Title: Small molecules in undifferentiated human pluripotent stem cells (positive-mode LC-MS)

Undifferentiated human embryonic and induced pluripotent stem cells were grown in the defined, feeder-free E8 medium and extracted whole for untargeted metabolite profiling; both lines are combined on this page. Compounds were detected by reversed-phase liquid chromatography with positive-mode electrospray.

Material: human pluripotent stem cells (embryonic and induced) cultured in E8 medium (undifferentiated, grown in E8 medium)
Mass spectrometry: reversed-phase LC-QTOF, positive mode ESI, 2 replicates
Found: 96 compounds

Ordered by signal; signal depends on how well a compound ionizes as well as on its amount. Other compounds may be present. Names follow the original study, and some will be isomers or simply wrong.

Isoleucine; Tryptophan; 3-Hydroxy-3-methylglutaric acid; Tyrosine; Spermidine; Pantothenic acid; Methionine; Pyridoxine; Valine; NAD+; Proline; Glutathione disulfide; Thiamine; N-Acetylmannosamine; Phosphocholine; S-Adenosylmethionine; N-Acetylserine; Nicotinamide; Pyroglutamic acid; 5-Aminopentanoic acid: seen in 1 of 2; Adenosine.
Spermine; Arginine; LPC 16:0; Lysine; N-Acetylputrescine; Glucose: seen in 1 of 2; Acetylcholine; MG 18:1; Guanine; 5'-Methylthioadenosine; 5-Hydroxyindoleacetic acid; Glutamic acid; N-Acetylaspartic acid; Cholesterol; 5-Hydroxytryptophan; Glucosamine; Kynurenine; Creatine; UDP-N-acetylglucosamine; Vitamin B12; Pyridoxal.
Cystine; Dephospho-CoA; Oleic acid; Ethanolamine; Threonine; 5'-Deoxyadenosine; N-Methylaspartic acid; Phenylalanine; Azelaic acid; Choline; Glutarylcarnitine (tentative); ADP; FAD; Erythritol; PC 16:0_18:0; Pyridoxal phosphate; Ornithine; N-Acetylglutamic acid; 25-Hydroxycholesterol; Histidine; Inosine.
N-Acetylmethionine; LPE 18:0; gamma-Glutamylcysteine; Glycerophosphocholine: seen in 1 of 2; Cystathionine; MG 14:0; Urocanic acid; Sphingosine; Mannose 6-phosphate; N-alpha-Acetyllysine; gamma-Linolenic acid or N-Acetylgalactosamine; Serine: seen in 1 of 2; Aspartic acid; Guanosine; Phosphocreatine; Cytosine; UDP-N-acetylgalactosamine; Allothreonine: seen in 1 of 2; CDP-choline; IMP: seen in 1 of 2; Deoxycytidine: seen in 1 of 2.
UMP; GDP-glucose: seen in 1 of 2; Citric acid: seen in 1 of 2; GMP: seen in 1 of 2; 12-Hydroxydodecanoic acid: seen in 1 of 2; bis-gamma-Glutamylcystine: seen in 1 of 2; Adipic acid: seen in 1 of 2; Lanthionine: seen in 1 of 2; CAR 18:0 (tentative): seen in 1 of 2; Protoporphyrin IX: seen in 1 of 2; GDP-mannose: seen in 1 of 2; Putrescine: seen in 1 of 2.

Isoleucine alone accounts for about half of the signal, followed by other medium-derived amino acids and vitamins such as pantothenic acid, pyridoxine and thiamine. Polyamines (spermidine, spermine) and the methyl donor S-adenosylmethionine are also detected. Many names further down are tentative library matches, and ranks reflect ionization efficiency as much as amount.